Title: Arabidopsis thaliana ICL (Isocitrate lyase) [P28297]

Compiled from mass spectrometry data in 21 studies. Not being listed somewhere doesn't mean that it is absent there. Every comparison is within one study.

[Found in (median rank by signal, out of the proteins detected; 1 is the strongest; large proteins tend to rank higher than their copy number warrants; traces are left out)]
  seedling: #290 of 4000 (9 studies, middle half 21 to 830)
  dry seed: #570 of 2800 (1 study)
  seed: #510 of 1400 (3 studies, 180 to 520)

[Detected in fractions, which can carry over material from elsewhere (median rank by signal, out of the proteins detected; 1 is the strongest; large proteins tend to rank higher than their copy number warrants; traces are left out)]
  hypocotyl, cytosol: #12 of 2900 (1 study)
  hypocotyl, membranes: #26 of 910 (1 study)
  cotyledon, soluble fraction: #92 of 1800 (1 study)
  seed, polysomes: #270 of 5300 (1 study)
  seedling, heat-stable proteome: #140 of 650 (1 study)
  seed, monosomes: #510 of 6300 (1 study)
  root, plasma membrane: #1200 of 4800 (1 study)

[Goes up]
  26 h vs 6 h after imbibition [seeds of Arabidopsis thaliana Col-0]: 3.1-fold (n=3)
  48 h vs 26 h after imbibition [seeds of Arabidopsis thaliana Col-0]: 3.3-fold (n=3)
  imbibed (48 h) vs after-ripened seeds, monosomal fraction [seeds of Arabidopsis thaliana accession Col-0]: 7.9-fold (n=3)
  imbibed (48 h) vs freshly harvested seeds, polysomal fraction [seeds of Arabidopsis thaliana accession Col-0]: 3.7-fold (n=3)
  rof1 rof2 double mutant vs wild type, both at 22 °C [rof1 rof2 double mutant Arabidopsis thaliana seedlings vs wild-type Arabidopsis thaliana seedlings]: 2-fold (n=3)
  lon1-1 mutant vs wild type Col-0 [8-day-old dark-grown seedlings of Arabidopsis thaliana]: 3.9-fold (n=3)
  nitrogen starvation vs control with nitrogen, in atg5 knockout [Arabidopsis thaliana plants]: 1.9-fold (n=4)
  nitrogen starvation vs control with nitrogen, in atg7 knockout [Arabidopsis thaliana plants]: 1.8-fold (n=4)
  carbon starvation vs control with carbon, in atg8 nine-gene mutant [Arabidopsis thaliana plants]: 4.5-fold (n=4)
  nitrogen starvation vs control with nitrogen, in atg8 nine-gene mutant [Arabidopsis thaliana plants]: 2.6-fold (n=4)

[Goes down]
  Cvi-0 vs Col-0, imbibed seeds, monosomal fraction [seeds of Arabidopsis thaliana accession Cvi-0 vs seeds of Arabidopsis thaliana accession Col-0]: 3.2-fold (n=3)
  Cvi-0 vs Col-0, imbibed seeds, polysomal fraction [seeds of Arabidopsis thaliana accession Cvi-0 vs seeds of Arabidopsis thaliana accession Col-0]: 4-fold (n=3)
  24 h white light vs 0 h (etiolated) [whole seedlings of Arabidopsis thaliana Col-0 grown 3 days in the dark]: 1.7-fold (n=3)
  48 h white light vs 0 h (etiolated) [whole seedlings of Arabidopsis thaliana Col-0 grown 3 days in the dark]: 4.7-fold (n=3)
  72 h white light vs 0 h (etiolated) [whole seedlings of Arabidopsis thaliana Col-0 grown 3 days in the dark]: 14-fold (n=3)
  96 h white light vs 0 h (etiolated) [whole seedlings of Arabidopsis thaliana Col-0 grown 3 days in the dark]: 8.8-fold (n=3)
  carbon starvation vs control with carbon [Arabidopsis thaliana Col-0 plants]: 22-fold (n=4)

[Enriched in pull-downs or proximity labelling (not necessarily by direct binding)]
  GFP-FREE1 pull-down vs GFP alone [anti-GFP pull-downs from Arabidopsis thaliana seedlings]: quantified only in GFP-FREE1 (n=3)
  Turbo-FMT pull-down vs Turbo-YFP pull-down [streptavidin pull-downs of biotinylated proteins from Arabidopsis thaliana seedlings]: 16-fold (n=3)